**prdx-6, Thioredoxin domain-containing protein, Caenorhabditis elegans [Q8MXT1]**

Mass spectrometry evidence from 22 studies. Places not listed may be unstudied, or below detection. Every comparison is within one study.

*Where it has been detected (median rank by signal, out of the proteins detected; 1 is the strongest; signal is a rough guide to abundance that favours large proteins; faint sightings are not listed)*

embryo  no. 580 of 1900 (1 study)
whole body  no. 1200 of 5100 (5 studies, 680 to 1800)
larva  no. 1100 of 3300 (1 study)
whole animal  no. 1300 of 4300 (3 studies, 880 to 1500)
whole organism  no. 1400 of 4100 (6 studies, 950 to 3200)
dauer larva  no. 1200 of 3100 (1 study)
young adult  no. 1800 of 5200 (2 studies, 1500 to 2200)
adult worm  no. 1400 of 2100 (1 study)
gonad  no. 1700 of 2500 (1 study)

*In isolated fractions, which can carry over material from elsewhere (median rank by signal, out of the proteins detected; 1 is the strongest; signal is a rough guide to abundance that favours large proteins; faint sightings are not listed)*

whole animal, insoluble fraction  no. 1100 of 3900 (1 study)
whole-animal lysate, soluble fraction  no. 1100 of 4000 (1 study)

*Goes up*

single whole adult Caenorhabditis elegans worms | adult day 10 vs adult day 1 | 1.7× (n=10)
single whole adult Caenorhabditis elegans worms | adult day 5 vs adult day 1 | 1.7× (n=11)
whole adult C. elegans worms | daf-2(e1370) vs wild type, both at day 15 of adulthood | 1.8× (n=4)
whole adult Caenorhabditis elegans worms fed E. coli HT115 | tif-1A RNAi vs control RNAi at adult day 12 | 1.6× (n=5)

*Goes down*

insoluble protein aggregates from Caenorhabditis elegans | day 6 vs day 0, wild type | 2× (n=3)
insoluble fraction of lysate from non-synchronized hsp-17 deletion Caenorhabditis elegans heated at 37 °C | added Hsp16.2 vs no added chaperone | 2.6× (n=4)
whole adult C. elegans worms | day 5 vs day 1 of adulthood, wild type | 2.2× (n=4)
whole adult C. elegans worms | day 15 vs day 1 of adulthood, wild type | 2.4× (n=4)